SLC35D2 (Nucleotide sugar transporter SLC35D2), Homo sapiens

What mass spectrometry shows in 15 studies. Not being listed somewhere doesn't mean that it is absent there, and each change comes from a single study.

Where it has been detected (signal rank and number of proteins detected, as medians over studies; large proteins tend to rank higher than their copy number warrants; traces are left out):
- jejunal enteroids; rank 2600 of 6700 (1 study)
- MIA PaCa-2 cells; rank 6000 of 8600 (1 study)

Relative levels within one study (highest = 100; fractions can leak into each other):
- MDA-MB-157 cells 100, HCC38 cells 79, BT-20 cells 58, HCC1143 cells 54, down to T47D cells 22

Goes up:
- human A375 melanoma cells; riboflavin-deficient vs 1 µM riboflavin medium, 144 h: 1.7x (n=5)
- human IMR90 lung fibroblasts; replicative senescent vs proliferative cells: 1.7x (n=4)
- induced hepatocytes differentiated from human iPSCs in culture vs human induced pluripotent stem cells; induced hepatocytes vs iPSCs, both control: quantified only in iHep control (n=5)
- human iPSC-derived endothelial cells vs human induced pluripotent stem cells; iPSC-derived endothelial cells (day 21) vs undifferentiated iPSCs: 3.8x (n=3)
- human Ff-I01 iPSCs differentiated into hepatocyte-like cells in 2D culture; day 7 of differentiation vs day 0 iPSCs: 3.5x (n=3)
- human Ff-I01 iPSCs differentiated into hepatocyte-like cells in 2D culture; day 9 of differentiation vs day 0 iPSCs: 3.3x (n=3)
- human Ff-I01 iPSCs differentiated into hepatocyte-like cells in 2D culture; day 11 of differentiation vs day 0 iPSCs: 6.3x (n=3)
- human Ff-I01 iPSCs differentiated into hepatocyte-like cells in 2D culture; day 13 of differentiation vs day 0 iPSCs: 16x (n=3)
- human Ff-I01 iPSCs differentiated into hepatocyte-like cells in 2D culture; day 21 of differentiation vs day 0 iPSCs: 16x (n=3)
- human UM-Chor1 chordoma cells expressing Cas9; TBXT-inhibiting DARPin D4 vs control DARPin E3_5, both with non-targeting sgRNA: 1.7x (n=3)

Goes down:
- human HCT116 cells with auxin-inducible degron-tagged UPF1; auxin-induced UPF1 depletion (24 h) vs DMSO: 1.7x (n=4)
- human HepG2 hepatoma cells; diclofenac plus interleukin-6 vs interleukin-6 alone: 13x (n=3)
- human HepG2 hepatoma cells; diclofenac vs DMSO vehicle: 7.3x (n=3)
- human Huh7.5 hepatoma cells transduced with lentivirus; Zika virus infection vs mock, in empty-vector control cells: quantified only in control mock (n=4)
- human Huh7.5 hepatoma cells transduced with lentivirus; dengue virus 2 infection vs mock, in empty-vector control cells: 2.6x (n=5)
- early-stage non-small cell lung cancer tumours; squamous cell carcinoma vs adenocarcinoma: 1.3x (n=32)
- human SK-MEL-2 melanoma cells; CDS2 knockout vs control sgRNA: 1.9x (n=4)

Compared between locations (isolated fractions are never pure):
- Homo sapiens CD4+ T cells; membrane/organelle fraction vs cytosol, resting cells: 11x higher (n=3)